Title: Candida albicans SC5314 proteome in Spider medium versus minimal YNB medium (1 to 284 of 568)

Spider medium is a rich medium made from nutrient broth with mannitol as the main carbon source instead of glucose, and it is commonly used to induce hyphae and biofilm formation in Candida albicans. Cells grown in Spider medium were compared with cells grown in minimal YNB medium, which supports yeast-form growth. Because the carbon and nitrogen sources differ, many changes reflect metabolic adaptation rather than morphology alone.

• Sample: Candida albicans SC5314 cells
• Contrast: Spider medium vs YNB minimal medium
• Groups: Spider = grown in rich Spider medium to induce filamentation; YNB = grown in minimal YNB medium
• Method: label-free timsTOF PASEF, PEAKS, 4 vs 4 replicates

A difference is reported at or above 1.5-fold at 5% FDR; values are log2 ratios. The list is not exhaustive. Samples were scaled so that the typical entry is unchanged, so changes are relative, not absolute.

Of 3218 proteins tested, 254 were higher and 314 lower in “Spider” than in “YNB”.

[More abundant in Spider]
NAD(P)-binding protein (orf19.8351) [A0A1D8PTE1]: +7.2, 4/4 agree; SUI1 domain-containing protein (orf19.12008) [A0A1D8PCL3]: +5.7, 4/4 agree; 2-dehydropantoate 2-reductase (orf19.9982) [Q5AA38]: +5.4, 4/4 agree; non-specific serine/threonine protein kinase (PKH3) [A0A1D8PPB9]: +5.3, 4/4 agree; Fre30p (FRE30) [A0A1D8PTF8]: +4.8, 4/4 agree; Putative uridine kinase (orf19.10023) [Q5A9Z7]: +4.5, 4/4 agree; Copper transport protein CTR1 (CTR1) [Q59NP1]: +4.4, 4/4 agree; 2-(3-amino-3-carboxypropyl)histidine synthase subunit 1 (DPH1) [Q59MG1]: +4.3, 4/4 agree; Skn1p (SKN1) [A0A1D8PKE1]: +3.8, 4/4 agree; AA_permease domain-containing protein (GNP2) [A0A1D8PU37]: +3.7, 4/4 agree; Hgt19p (HGT19) [Q5A7L9]: +3.6, 4/4 agree; GPI-anchor transamidase subunit (orf19.5693) [A0A1D8PMT2]: +3.6, 4/4 agree; NAD-specific glutamate dehydrogenase (GDH2) [A0A1D8PI00]: +3.5, 4/4 agree; Na(+)-exporting P-type ATPase (ENA2) [Q5ABA1]: +3.5, 4/4 agree.
Phosphoenolpyruvate carboxykinase (ATP) (PCK1) [A0A1D8PRM7]: +3.5, 4/4 agree; Aamy domain-containing protein (orf19.11465) [A0A1D8PP39]: +3.4, 4/4 agree; ATP synthase subunit e, mitochondrial (orf19.4450.1) [A0A1D8PE03]: +3.4, 4/4 agree; Maltose permease (MAL31) [Q5AK39]: +3.2, 4/4 agree; Phenylpyruvate decarboxylase (ARO10) [Q59MU3]: +3.1, 4/4 agree; Methylglyoxal reductase (NADPH-dependent) (orf19.13054) [Q5ABT9]: +3.1, 4/4 agree; C-8 sterol isomerase ERG2 (ERG2) [A0A1D8PCB9]: +3.1, 4/4 agree; Kynureninase (BNA5) [Q59QC4]: +3.0, 4/4 agree; Transmembrane protein (orf19.7304) [A0A1D8PTV5]: +2.9, 4/4 agree; Transcription factor ROB1 (ROB1) [A0A1D8PFP2]: +2.9, 4/4 agree; pH-responsive protein 1 (PHR1) [P43076]: +2.8, 4/4 agree; Oligo-1,6-glucosidase IMA1 (MAL2) [A0A1D8PUB9]: +2.8, 4/4 agree; Uncharacterized protein (orf19.7078) [A0A1D8PQL7]: +2.7, 4/4 agree; Putative ammonium permease (FRP3) [A0A1D8PHP8]: +2.7, 4/4 agree.
Polyamine oxidase (orf19.12058) [Q5AMQ8]: +2.6, 4/4 agree; Cell surface Cu-only superoxide dismutase 5 (SOD5) [Q5AD07]: +2.6, 4/4 agree; ATP synthase subunit e, mitochondrial (orf19.2191.1) [A0A1D8PI02]: +2.6, 4/4 agree; Metal-binding activator 1 (MAC1) [Q5AFK0]: +2.5, 4/4 agree; L-serine ammonia-lyase (CHA1) [A0A1D8PGA8]: +2.5, 4/4 agree; DUF21-domain-containing protein (orf19.6979) [A0A1D8PK91]: +2.5, 4/4 agree; Translation initiation factor IF-2 (orf19.10979) [A0A1D8PPV6]: +2.5, 4/4 agree; Multifunctional fusion protein (PUT2) [Q5AK46]: +2.4, 4/4 agree; Succinate-semialdehyde dehydrogenase (orf19.7978) [Q5AEC3]: +2.3, 4/4 agree; Fre7p (FRE7) [A0A1D8PTG2]: +2.3, 4/4 agree; Inclusion body clearance protein IML2 (IML2) [Q59ZW2]: +2.2, 4/4 agree; S-adenosylmethionine permease GAP4 (GAP4) [Q59WB3]: +2.2, 4/4 agree; D-arabinitol 2-dehydrogenase [ribulose-forming] (ARD) [A0A1D8PPB1]: +2.2, 4/4 agree; Putative serine/threonine-protein phosphatase (orf19.13975) [Q59R13]: +2.2, 4/4 agree.
Protein EFR3 (EFR3) [Q5APG7]: +2.2, 4/4 agree; Vrp1p (VRP1) [A0A1D8PI26]: +2.2, 4/4 agree; Dip5p (DIP5) [A0A1D8PCR4]: +2.2, 4/4 agree; Protein MAK16 (MAK16) [Q59P36]: +2.1, 4/4 agree; Alpha-1,2-mannosyltransferase MNN24 (MNN24) [Q5AD72]: +2.0, 4/4 agree; Utp20p (UTP20) [A0A1D8PJ54]: +2.0, 4/4 agree; DNA polymerase (POL3) [A0A1D8PR64]: +2.0, 4/4 agree; Malate dehydrogenase, cytoplasmic (MDH1) [P83778]: +2.0, 4/4 agree; Alp1p (ALP1) [Q59WG4]: +2.0, 4/4 agree; Arf family guanine nucleotide exchange factor (orf19.13997) [A0A1D8PRB9]: +2.0, 4/4 agree; Peptidyl-prolyl cis-trans isomerase (orf19.6990) [A0A1D8PKA6]: +2.0, 4/4 agree; nitric oxide dioxygenase (YHB5) [Q59MV6]: +2.0, 4/4 agree; Npa1 domain-containing protein (orf19.8812) [A0A1D8PE47]: +1.9, 3/3 agree; Divalent metal ion transporter (SMF12) [A0A1D8PHV2]: +1.9, 4/4 agree.
Glutathione-disulfide reductase (orf19.11626) [Q59NQ2]: +1.9, 4/4 agree; S-adenosylmethionine-homocysteine S-methyltransferase (SAM4) [A0A1D8PEB0]: +1.9, 4/4 agree; PHB domain-containing protein (SLP3) [A0A1D8PTU3]: +1.9, 4/4 agree; Superoxide dismutase (SOD3) [A0A1D8PQH5]: +1.9, 4/4 agree; Derlin (orf19.7672) [A0A1D8PUC4]: +1.9, 4/4 agree; Apm4p (APM4) [Q5A2L1]: +1.9, 4/4 agree; Slp2p (SLP2) [A0A1D8PIA6]: +1.9, 4/4 agree; DDE-1 domain-containing protein (orf19.6608) [A0A1D8PTZ7]: +1.8, 4/4 agree; Ty3_capsid domain-containing protein (orf19.6079) [A0A1D8PC75]: +1.8, 4/4 agree; Fcf2 domain-containing protein (orf19.6175) [A0A1D8PL04]: +1.8, 4/4 agree; Utp4p (UTP4) [A0A1D8PJD3]: +1.8, 4/4 agree; Ceramide very long chain fatty acid hydroxylase (SCS7) [Q5A668]: +1.8, 4/4 agree; Histone-lysine N-methyltransferase, H3 lysine-36 specific (SET2) [Q59XV0]: +1.8, 4/4 agree; Carnitine O-acetyltransferase (CTN3) [Q59MQ8]: +1.8, 4/4 agree.
Isocitrate dehydrogenase (IDP2) [A0A1D8PS79]: +1.8, 4/4 agree; Sphinganine kinase (orf19.10839) [Q5A905]: +1.7, 4/4 agree; glycogenin glucosyltransferase (GLG2) [A0A1D8PKH2]: +1.7, 4/4 agree; Nucleolar complex-associated protein 3 (orf19.7197) [A0A1D8PRF4]: +1.7, 4/4 agree; Ornithine cyclodeaminase (orf19.12197) [A0A1D8PEE6]: +1.7, 4/4 agree; RFX-like DNA-binding protein RFX2 (RFX2) [Q5AMQ6]: +1.7, 4/4 agree; ribonuclease Z (orf19.12880) [Q5A7P2]: +1.7, 4/4 agree; Cell-surface associated glycoprotein DFI1 (DFI1) [Q5AFI4]: +1.7, 4/4 agree; Dolichyl-phosphate-mannose--protein mannosyltransferase 6 (PMT6) [Q5A688]: +1.7, 4/4 agree; Cyb5p (CYB5) [A0A1D8PQP7]: +1.7, 4/4 agree; Endoplasmic reticulum-Golgi intermediate compartment protein (orf19.13362) [Q5ANG2]: +1.7, 4/4 agree; Cyclin-domain-containing protein (orf19.7896) [A0A1D8PJH4]: +1.7, 4/4 agree; Ribosome biogenesis protein RLP24 (RLP24) [Q59SI1]: +1.7, 4/4 agree; Uncharacterized protein (orf19.8170) [Q5A6L7]: +1.7, 3/3 agree.
Lysophospholipase (PLB3) [A0A1D8PU17]: +1.7, 4/4 agree; Apm1p (APM1) [Q5AJY4]: +1.6, 4/4 agree; Non-specific serine/threonine protein kinase (orf19.9192) [A0A1D8PJE3]: +1.6, 4/4 agree; Lac1p (LAC1) [A0A1D8PKA5]: +1.6, 4/4 agree; Dap1p (DAP1) [Q5A6R5]: +1.6, 4/4 agree; J domain-containing protein (CCJ1) [Q5A1E4]: +1.6, 4/4 agree; Cwh43p (CWH43) [A0A1D8PRY4]: +1.6, 4/4 agree; Ribosomal RNA-processing protein 1 (orf19.14120) [A0A1D8PKJ8]: +1.6, 4/4 agree; Pex24p domain-containing protein (orf19.9489) [A0A1D8PN55]: +1.5, 4/4 agree; Cysteine proteinase 1, mitochondrial (LAP3) [Q5A6L5]: +1.5, 4/4 agree; Alpha-1,6-mannosyltransferase (MNN11) [A0A1D8PCR3]: +1.5, 4/4 agree; Glutathione peroxidase (GPX2) [Q59WW8]: +1.5, 4/4 agree; Acetyl-coenzyme A synthetase (ACS1) [Q59XW4]: +1.5, 4/4 agree; Agglutinin-like protein 3 (ALS3) [Q59L12]: +1.5, 4/4 agree.
TMEM14-domain-containing protein (orf19.13695) [A0A1D8PST6]: +1.5, 4/4 agree; Tyrosine protein phosphatase (PTP3) [A0A1D8PU75]: +1.5, 4/4 agree; Dck1p (DCK1) [A0A1D8PH11]: +1.5, 4/4 agree; rRNA-processing protein (SAS10) [A0A1D8PLN1]: +1.5, 4/4 agree; Endoplasmic reticulum-Golgi intermediate compartment protein (ERV46) [Q59X92]: +1.5, 4/4 agree; low-specificity L-threonine aldolase (GLY1) [Q59NC4]: +1.5, 4/4 agree; Leucine-rich repeat domain, L domain-containing protein (orf19.13064) [A0A1D8PQ49]: +1.4, 4/4 agree; Tlo16p (TLO16) [A0A1D8PRM3]: +1.4, 4/4 agree; Lipid-binding protein (LSP1) [Q59KV8]: +1.4, 4/4 agree; Septin (CDC12) [A0A1D8PCY5]: +1.4, 4/4 agree; Protein kinase (RIM15) [A0A1D8PQP3]: +1.4, 4/4 agree; 4-aminobutyrate aminotransferase (UGA1) [A0A1D8PH55]: +1.4, 4/4 agree; Ubiquinone biosynthesis protein COQ4, mitochondrial (COQ4) [Q5AI44]: +1.4, 4/4 agree; WGS project CCBQ000000000 data, contig 00015 (orf19.8075) [A0A1D8PDG9]: +1.4, 4/4 agree.
Delta(24(24(1)))-sterol reductase (ERG4) [A0A1D8PJ25]: +1.4, 4/4 agree; Phospholipid:diacylglycerol acyltransferase (LRO1) [A0A1D8PCB0]: +1.4, 4/4 agree; 3-hydroxy-3-methylglutaryl-coenzyme A reductase 1 (HMG1) [A0A1D8PD39]: +1.3, 4/4 agree; 5-demethoxyubiquinone hydroxylase, mitochondrial (COQ7) [A0A1D8PN46]: +1.3, 4/4 agree; Ribosome biogenesis protein NOP53 (orf19.14175) [A0A1D8PHI7]: +1.3, 4/4 agree; Zn(2+) transporter (ZRC1) [A0A1D8PGL8]: +1.3, 4/4 agree; ATP-dependent RNA helicase DRS1 (DRS1) [Q5ACK7]: +1.3, 4/4 agree; Translocon subunit (orf19.6828.1) [A0A1D8PKK1]: +1.3, 4/4 agree; Phosducin domain-containing protein (orf19.9338) [A0A1D8PIN9]: +1.3, 4/4 agree; Rho family GTPase (RAC1) [A0A1D8PDV5]: +1.3, 4/4 agree; MARVEL domain-containing protein (orf19.2318.1) [A0A1D8PEZ7]: +1.3, 4/4 agree; Signal peptidase complex catalytic subunit SEC11 (SEC11) [Q5A869]: +1.3, 4/4 agree; Mitochondrial 54S ribosomal protein YmL32 (orf19.8184) [Q5A6K5]: +1.3, 4/4 agree; SWIB/MDM2 domain-containing protein (TRI1) [A0A1D8PCC6]: +1.3, 4/4 agree.
Autophagy-related protein 9 (orf19.11285) [A0A1D8PM63]: +1.3, 4/4 agree; UDP-N-acetylglucosamine diphosphorylase (UAP1) [A0A1D8PNG6]: +1.3, 4/4 agree; pH-response transcription factor pacC/RIM101 (RIM101) [Q9UW14]: +1.2, 3/3 agree; SWI5-dependent HO expression protein 3 (SHE3) [Q5ABV6]: +1.2, 4/4 agree; Tricalbin-3 (orf19.10521) [A0A1D8PCX0]: +1.2, 4/4 agree; Corticosteroid-binding protein (CBP1) [P31225]: +1.2, 4/4 agree; Transcription elongation factor (orf19.12012) [Q59T94]: +1.2, 4/4 agree; Serine/threonine-protein kinase CLA4 (CLA4) [Q5APR8]: +1.2, 4/4 agree; Condensin subunit (YCG1) [A0A1D8PJE8]: +1.2, 4/4 agree; Protein SEY1 (SEY1) [Q9C0L9]: +1.2, 4/4 agree; Bem2p (BEM2) [Q5AGW7]: +1.2, 4/4 agree; Pre-mRNA splicing factor (orf19.12129) [A0A1D8PL91]: +1.2, 4/4 agree; Nucleoporin POM33 (orf19.11353) [A0A1D8PT61]: +1.2, 4/4 agree; RNA cytidine acetyltransferase (NAT10) [Q5A6P2]: +1.2, 4/4 agree.
RNA-binding signal recognition particle subunit (orf19.789.1) [A0A1D8PLY2]: +1.2, 4/4 agree.

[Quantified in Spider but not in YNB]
Glycerophosphodiester transporter GIT2 (GIT2) [A0A1D8PN12]: 4/4 replicates.

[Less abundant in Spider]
Hgt7p (HGT7) [A0A1D8PG81]: -4.9, 4/4 agree; Dethiobiotin synthase (BIO4) [A0A1D8PS31]: -4.0, 4/4 agree; Adenosylmethionine-8-amino-7-oxononanoate transaminase (BIO3) [Q5A975]: -3.8, 4/4 agree; Yeast-form wall Protein 1 (YWP1) [Q59Y31]: -3.7, 4/4 agree; Phospholipid-transporting ATPase (orf19.8547) [A0A1D8PMY6]: -3.6, 4/4 agree; MFS domain-containing protein (VHT1) [A0A1D8PSE5]: -3.5, 4/4 agree; Glyoxylate reductase (GOR1) [A0A1D8PCW3]: -3.4, 4/4 agree; homocitrate synthase (LYS22) [Q59TC4]: -3.4, 4/4 agree; Predicted GPI-anchored protein 45 (PGA45) [Q5AA33]: -3.3, 4/4 agree; Elongator subunit (orf19.14155) [A0A1D8PMB2]: -3.3, 4/4 agree; Protein kinase (CMK1) [Q5ANJ0]: -3.1, 4/4 agree; Inositol-3-phosphate synthase (INO1) [P42800]: -3.1, 4/4 agree; ferric-chelate reductase (NADPH) (FRE10) [Q59PA1]: -3.0, 4/4 agree; Secreted beta-glucosidase SIM1 (SIM1) [Q5AKU5]: -3.0, 4/4 agree; pH-responsive protein 2 (PHR2) [O13318]: -3.0, 4/4 agree; amidase (orf19.12636) [A0A1D8PR62]: -3.0, 4/4 agree; Methylenetetrahydrofolate reductase (MET13) [Q5AEI0]: -2.9, 4/4 agree; Bem3p (BEM3) [A0A1D8PLJ2]: -2.8, 4/4 agree; Fma1p (FMA1) [A0A1D8PDA4]: -2.8, 4/4 agree; Put3p (PUT3) [Q5AAV6]: -2.7, 4/4 agree.
Glycerol-1-phosphatase (RHR2) [Q5A7M9]: -2.7, 4/4 agree; Cell surface mannoprotein MP65 (MP65) [Q59XX2]: -2.7, 4/4 agree; Asr2p (ASR2) [A0A1D8PTU7]: -2.6, 4/4 agree; Stf2p (STF2) [A0A1D8PG09]: -2.6, 4/4 agree; Superoxide dismutase (SOD1) [A0A1D8PLJ3]: -2.6, 4/4 agree; Acetyl-CoA C-acyltransferase (POT1) [A0A1D8PRL6]: -2.5, 4/4 agree; tRNA (uracil-O(2)-)-methyltransferase (orf19.14137) [A0A1D8PDB2]: -2.5, 4/4 agree; Glycerol-3-phosphate dehydrogenase [NAD(+)] 2 (GPD2) [Q59W33]: -2.5, 4/4 agree; Arginine biosynthesis bifunctional protein ArgJ, mitochondrial (ECM42) [Q5AH38]: -2.5, 4/4 agree; Glycosyl hydrolase family 76 (orf19.9200) [A0A1D8PJF0]: -2.4, 4/4 agree; Low-affinity Zn(2+) transporter (ZRT2) [A0A1D8PGN5]: -2.4, 4/4 agree; Glutamate dehydrogenase (GDH3) [A0A1D8PMH8]: -2.4, 4/4 agree; 8-oxo-dGTP diphosphatase (PCD1) [A0A1D8PU14]: -2.4, 4/4 agree; Respiratory growth induced protein 1 (RGI1) [Q59KG2]: -2.4, 4/4 agree; Hgt2p (HGT2) [Q59VZ0]: -2.3, 4/4 agree; TLC domain-containing protein (orf19.10569) [Q5AI01]: -2.3, 4/4 agree; Repressed by EFG1 protein 1 (RBE1) [Q59ZX3]: -2.3, 4/4 agree; Glucoamylase 1 (GCA2) [A0A1D8PEW1]: -2.2, 4/4 agree; Thioredoxin (TRX1) [A0A1D8PU69]: -2.2, 4/4 agree; Aminotran_1_2 domain-containing protein (BNA32) [A0A1D8PGM8]: -2.2, 4/4 agree.
S-adenosylmethionine synthase (SAM2) [A0A1D8PF68]: -2.2, 4/4 agree; Casein kinase II subunit beta (CKB2) [A0A1D8PNI6]: -2.1, 4/4 agree; Stress protein DDR48 (DDR48) [Q59X49]: -2.1, 4/4 agree; Rick_17kDa_Anti domain-containing protein (orf19.5342.2) [A0A1D8PIS1]: -2.1, 4/4 agree; Beta-mannosyltransferase 2 (RHD1) [Q59MA6]: -2.1, 4/4 agree; Cytokinin riboside 5'-monophosphate phosphoribohydrolase (orf19.9291) [Q5AJ69]: -2.1, 4/4 agree; Alkaline phosphatase (orf19.12198) [Q5APN0]: -2.1, 2/2 agree; methylmalonate-semialdehyde dehydrogenase (CoA acylating) (ALD6) [A0A1D8PM94]: -2.0, 4/4 agree; ADP-ribose diphosphatase (YSA1) [Q5ADP5]: -2.0, 4/4 agree; NAD(P)-binding protein (orf19.14128) [Q59RC4]: -2.0, 3/3 agree; Antisense-enhancing sequence 1 (orf19.13065) [A0A1D8PQ54]: -2.0, 4/4 agree; Aldo_ket_red domain-containing protein (orf19.9785) [Q59Z55]: -2.0, 4/4 agree; Mediator of RNA polymerase II transcription subunit 17 (SRB4) [Q5AHZ7]: -2.0, 3/3 agree; Dithiol glutaredoxin (TTR1) [Q5ABB1]: -2.0, 4/4 agree; Glycerol 2-dehydrogenase (NADP(+)) (GCY1) [Q5ADT4]: -2.0, 4/4 agree; Rnr22p (RNR22) [A0A1D8PI17]: -2.0, 4/4 agree; Aconitate hydratase, mitochondrial (ACO2) [A0A1D8PT27]: -2.0, 4/4 agree; Glucan 1,3-beta-glucosidase (XOG1) [P29717]: -1.9, 4/4 agree; RNA polymerase II subunit A C-terminal domain phosphatase (orf19.14034) [Q5ADU9]: -1.9, 4/4 agree; Phospholipase (PLD1) [A0A1D8PF62]: -1.9, 4/4 agree.
Isoamyl acetate-hydrolyzing esterase (IAH1) [A0A1D8PUB6]: -1.9, 4/4 agree; Autophagy-related protein 18 (ATG18) [Q5ABA6]: -1.9, 3/3 agree; Thioredoxin peroxidase (AHP1) [Q5AF44]: -1.9, 4/4 agree; Ebp7p (EBP7) [Q5A0J5]: -1.9, 4/4 agree; Fumarate reductase (OSM2) [Q5AKX2]: -1.9, 4/4 agree; Alpha-1,3-mannosyltransferase CMT1 (orf19.13018) [A0A1D8PQ12]: -1.9, 4/4 agree; Ribonuclease T2-like 1-B (RNY1-B) [Q5AKB1]: -1.9, 3/3 agree; Amine oxidase (AMO2) [Q59KV5]: -1.9, 4/4 agree; 6-phosphogluconolactonase-like protein (SOL3) [Q59PZ6]: -1.9, 4/4 agree; Oleate-activated transcription factor (CTA4) [A0A1D8PKC2]: -1.9, 4/4 agree; Csp37p (CSP37) [Q5A9D4]: -1.9, 4/4 agree; Ihd2p (IHD2) [Q5ABE9]: -1.8, 4/4 agree; NADH/NAD(+) kinase (orf19.7393) [A0A1D8PKE0]: -1.8, 4/4 agree; Glycosidase (orf19.13958) [Q59PS7]: -1.8, 4/4 agree; Branched-chain-amino-acid aminotransferase (BAT21) [A0A1D8PH42]: -1.8, 4/4 agree; Putative phosphoric monoester hydrolase (orf19.9809) [A0A1D8PHU6]: -1.8, 4/4 agree; Enoyl reductase (ER) domain-containing protein (orf19.11980) [A0A1D8PH67]: -1.8, 4/4 agree; Ife2p (IFE2) [A0A1D8PSZ0]: -1.8, 4/4 agree; Acetolactate synthase regulatory subunit (ILV6) [A0A1D8PLB7]: -1.8, 4/4 agree; biotin synthase (BIO2) [A0A1D8PS33]: -1.8, 4/4 agree.
High-affinity iron permease (FTR1) [A0A1D8PFV0]: -1.8, 4/4 agree; Wh11p (WH11) [A0A1D8PHF8]: -1.8, 4/4 agree; Threonine aldolase (orf19.13682) [A0A1D8PSW2]: -1.8, 4/4 agree; NADH-ubiquinone reductase (H(+)-translocating) (NDE1) [Q5AEC9]: -1.8, 4/4 agree; NAD(P)H quinone oxidoreductase YCP4 (YCP4) [A0A1D8PT03]: -1.8, 4/4 agree; Superoxide dismutase (SOD2) [Q5A8Z4]: -1.8, 4/4 agree; Homoaconitase, mitochondrial (LYS4) [Q5A644]: -1.8, 4/4 agree; 5-methyltetrahydropteroyltriglutamate--homocysteine methyltransferase (MET6) [P82610]: -1.8, 4/4 agree; SCP2 domain-containing protein (orf19.9276) [Q5AJ84]: -1.7, 4/4 agree; Dihydrolipoamide dehydrogenase-binding protein of pyruvate dehydrogenase complex (PDX1) [Q5AKV6]: -1.7, 4/4 agree; Sorbose reductase SOU1 (SOU1) [P87219]: -1.7, 4/4 agree; Adenosylhomocysteinase (SAH1) [P83783]: -1.7, 4/4 agree; Negative cofactor 2 transcription regulator complex subunit (NCB2) [Q5A0I6]: -1.7, 4/4 agree; D-arabinose 1-dehydrogenase (NAD(P)(+)) (ARA1) [A0A1D8PI24]: -1.7, 4/4 agree; Aminotran_5 domain-containing protein (orf19.10505) [A0A1D8PCX5]: -1.7, 4/4 agree; Long-chain fatty acid transporter (ACB1) [A0A1D8PQN3]: -1.7, 4/4 agree; Hsp12p (HSP12) [A0A1D8PNC7]: -1.7, 4/4 agree; Glucan endo-1,3-beta-D-glucosidase 1 (ENG1) [Q5AIR7]: -1.7, 4/4 agree; Adenylyl-sulfate kinase (MET14) [Q5A500]: -1.7, 4/4 agree; Sugar phosphate phosphatase (HRT2) [A0A1D8PLC6]: -1.7, 4/4 agree.
D-lactate dehydrogenase (cytochrome) (DLD1) [A0A1D8PGR9]: -1.7, 4/4 agree; Inhibitor I9 domain-containing protein (orf19.10285) [Q5AF37]: -1.7, 4/4 agree; Hexokinase-2 (HXK2) [P83776]: -1.7, 4/4 agree; Extent of cell elongation protein 1 (ECE1) [Q07730]: -1.7, 4/4 agree; Fad2p (FAD2) [Q59WT3]: -1.7, 4/4 agree; PKS_ER domain-containing protein (orf19.10651) [A0A1D8PMM8]: -1.6, 4/4 agree; Mediator of RNA polymerase II transcription subunit 31 (SOH1) [Q59P87]: -1.6, 4/4 agree; PSP1 C-terminal domain-containing protein (orf19.7806) [A0A1D8PS81]: -1.6, 3/3 agree; AB hydrolase-1 domain-containing protein (orf19.8751) [A0A1D8PFA3]: -1.6, 4/4 agree; Aspartokinase (HOM3) [A0A1D8PMB8]: -1.6, 4/4 agree; Uncharacterized protein (orf19.13688) [Q59N01]: -1.6, 4/4 agree; Ferulic acid decarboxylase 1 (FDC1) [A0A1D8PQ75]: -1.6, 4/4 agree; Trp99p (TRP99) [A0A1D8PDN3]: -1.6, 4/4 agree; MFS domain-containing protein (orf19.13931) [Q5AGW0]: -1.6, 4/4 agree; Aldo-keto reductase superfamily protein (orf19.14108) [Q5ADM5]: -1.6, 4/4 agree; Carboxypeptidase (CPY1) [A0A1D8PRC2]: -1.6, 4/4 agree; Atf1p (ATF1) [A0A1D8PJW9]: -1.6, 4/4 agree; Carbonic anhydrase (NCE103) [Q5AJ71]: -1.6, 4/4 agree; Homoisocitrate dehydrogenase (LYS12) [Q5A9D9]: -1.5, 4/4 agree; Septicolysin (orf19.8335) [A0A1D8PTA6]: -1.5, 4/4 agree.
Mob1p (MOB1) [Q5AC22]: -1.5, 4/4 agree; Saccharopine dehydrogenase (NADP+, L-glutamate-forming) (LYS9) [A0A1D8PKJ4]: -1.5, 4/4 agree; 4-nitrophenylphosphatase (PHO15) [Q59WC5]: -1.5, 4/4 agree; Enoyl reductase (ER) domain-containing protein (orf19.9672) [A0A1D8PQE3]: -1.5, 4/4 agree; Mitochondrial pyruvate carrier (orf19.13793) [Q5A328]: -1.5, 4/4 agree; Amine oxidase (AMO1) [Q5A0M7]: -1.5, 4/4 agree; Phosphoglycerate mutase (orf19.10138) [A0A1D8PS44]: -1.5, 4/4 agree; Imidazole glycerol phosphate synthase hisHF (HIS7) [A0A1D8PRE9]: -1.5, 4/4 agree; CHCH domain-containing protein (orf19.12146) [Q5AMH0]: -1.5, 4/4 agree; Histone H2A.Z (HTZ1) [Q5AEE1]: -1.5, 4/4 agree; GrpE protein homolog (MGE1) [Q5A9E1]: -1.5, 4/4 agree; Phosphatidylethanolamine N-methyltransferase (CHO2) [Q59LV5]: -1.5, 4/4 agree; Dodecenoyl-CoA isomerase (ECI1) [Q5A318]: -1.5, 4/4 agree; Beta-glucan synthesis-associated protein (KRE6) [A0A1D8PKB6]: -1.4, 4/4 agree; EF-hand domain-containing protein (orf19.13093) [A0A1D8PKZ4]: -1.4, 4/4 agree; Translin (orf19.14010) [A0A1D8PKZ5]: -1.4, 4/4 agree; Cell surface superoxide dismutase [Cu-Zn] 4 (SOD4) [Q5AD05]: -1.4, 4/4 agree; FG-nucleoporin (NUP49) [A0A1D8PFQ0]: -1.4, 4/4 agree; Gst2p (GST2) [Q5AFB4]: -1.4, 4/4 agree; KTSC domain-containing protein (orf19.1440.2) [A0A1D8PLS2]: -1.4, 4/4 agree.
Adenosine 5'-monophosphoramidase HNT1 (HNT1) [Q59WG0]: -1.4, 4/4 agree; Isocitrate lyase (ICL1) [Q59RB8]: -1.4, 4/4 agree.

The gluconeogenic enzyme PCK1 rises, fitting growth without glucose, and maltose utilization proteins MAL31 and MAL2 are also higher. Amino acid catabolism enzymes such as GDH2 and ARO10 go up while biosynthetic enzymes for biotin (BIO3, BIO4), lysine (LYS22) and inositol (INO1) go down, as expected when a complex broth supplies these nutrients. The yeast-form wall protein YWP1 is lower.